## Crosslinked interaction partners of a mitochondria-stalling ATP5MG-tFT fusion versus a cytosolic timer fusion in human HEK293 cells

HEK293 cells expressing either ATP5MG-tFT, which jams in the mitochondrial outer-membrane translocase, or the cytosolic control ILE-Deg-tFT were crosslinked with formaldehyde. The fusions were then captured on GFP-binding nanobody beads. Proteins that co-purify specifically with the stalled ATP5MG fusion point to the machinery that holds or handles it during arrested import.

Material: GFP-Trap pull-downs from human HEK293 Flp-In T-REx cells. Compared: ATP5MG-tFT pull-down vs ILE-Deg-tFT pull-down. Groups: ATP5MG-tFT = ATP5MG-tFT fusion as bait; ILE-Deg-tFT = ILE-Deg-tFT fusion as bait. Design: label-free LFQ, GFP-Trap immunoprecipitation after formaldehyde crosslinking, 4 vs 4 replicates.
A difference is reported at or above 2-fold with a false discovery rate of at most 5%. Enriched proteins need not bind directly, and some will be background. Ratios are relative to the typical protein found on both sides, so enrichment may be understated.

Of 2670 proteins tested, 26 were enriched.

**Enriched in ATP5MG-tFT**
gene name	protein	fold	q
TOMM5	Mitochondrial import receptor subunit TOM5 homolog	120×	0.0001
TOMM22	Mitochondrial import receptor subunit TOM22 homolog	22×	0.005
TOMM40	Mitochondrial import receptor subunit TOM40 homolog	18×	0.002
ATP5MG	ATP synthase F(0) complex subunit g, mitochondrial	13×	0.0002
ATAD3A	ATPase family AAA domain-containing protein 3A	6.9×	0.002
NECAP1	Adaptin ear-binding coat-associated protein 1	6.2×	0.007
FAM136A	Protein FAM136A	4.4×	0.03
ATAD3B	ATPase family AAA domain-containing protein 3B	4.4×	0.0006
ATP5PD	ATP synthase peripheral stalk subunit d, mitochondrial	3.9×	0.001
MT-ATP8	ATP synthase F(0) complex subunit 8	3.8×	0.001
ATP5PB	ATP synthase peripheral stalk subunit b, mitochondrial	3.7×	0.001
DGKE	Diacylglycerol kinase epsilon	3.7×	0.03
GK/GK3	Glycerol kinase	3.6×	0.04
CBS	Cystathionine beta-synthase	3.6×	0.002
ATP5F1B	ATP synthase F(1) complex subunit beta, mitochondrial	3.4×	0.004
ATP5PF	ATP synthase peripheral stalk subunit F6, mitochondrial	3.4×	0.002
ATP5PO	ATP synthase peripheral stalk subunit OSCP, mitochondrial	3.3×	0.006
ATP5F1A	ATP synthase F(1) complex subunit alpha, mitochondrial	3.3×	0.002
ALDH7A1	Alpha-aminoadipic semialdehyde dehydrogenase	3.1×	0.009
ATP5F1EP2/ATP5F1E	ATP synthase subunit epsilon-like protein, mitochondrial	3.1×	0.009
FKBP8	Peptidyl-prolyl cis-trans isomerase FKBP8	2.1×	0.03

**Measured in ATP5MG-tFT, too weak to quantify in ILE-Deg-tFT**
symbol	description	replicates detected
CTSZ	Cathepsin Z	4/4
GSS	Glutathione synthetase	4/4
TRIR	Telomerase RNA component interacting RNase	4/4
MMADHC	Cobalamin trafficking protein CblD	4/4
CHCHD6	MICOS complex subunit MIC25	4/4

The strongest enrichment is of the TOM translocase subunits TOMM5, TOMM22 and TOMM40, consistent with the fusion being trapped in the import channel. Many ATP synthase subunits (peripheral stalk, F1 alpha and beta, MT-ATP8) and ATAD3A/B also co-purify. Formaldehyde crosslinking can capture proteins that were only nearby rather than directly bound.